**Bordetella pertussis tviD N-terminal region of capsular polysaccharide biosynthesis protein (Partial)**

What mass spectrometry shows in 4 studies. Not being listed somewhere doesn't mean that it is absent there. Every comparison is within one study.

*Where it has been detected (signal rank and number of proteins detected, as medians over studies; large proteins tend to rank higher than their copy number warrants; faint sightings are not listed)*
  cultured cells  rank 660 of 1500 (2 studies, 580 to 740)

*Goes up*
  50 mM MgSO4 modulating conditions vs non-modulating conditions, in wild type — Bordetella pertussis Tohama I cells grown in Stainer-Scholte medium — 42x (n=5)

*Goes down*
  hfq deletion vs wild type, both in iron-replete medium — Bordetella pertussis Tohama I cultured in Steiner-Scholte medium — 4.6x (n=4)
  iron-depleted vs iron-replete medium, wild type — Bordetella pertussis Tohama I cultured in Steiner-Scholte medium — quantified only in WT iron-replete (n=4)
  iron-depleted vs iron-replete medium, hfq mutant — Bordetella pertussis Tohama I cultured in Steiner-Scholte medium — quantified only in hfq mutant iron-replete (n=4)